Title: Drosophila melanogaster Queuine tRNA-ribosyltransferase accessory subunit 2 (CG3434)

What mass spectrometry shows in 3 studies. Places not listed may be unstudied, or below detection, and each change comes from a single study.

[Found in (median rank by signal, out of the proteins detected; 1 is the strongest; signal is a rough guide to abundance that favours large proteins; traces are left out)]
- S2R+ cells; rank 1600 of 4200 (1 study)
- prepupa; rank 3500 of 6900 (1 study)

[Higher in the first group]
- dissected guts of adult male Drosophila melanogaster; P. entomophila infection (6 h) vs uninfected: 1.6x (n=5)
- dissected guts of adult male Drosophila melanogaster; P. entomophila infection (16 h) vs uninfected: 1.7x (n=5)
- dissected guts of adult female Drosophila melanogaster; P. entomophila infection (16 h) vs uninfected: 2.1x (n=5)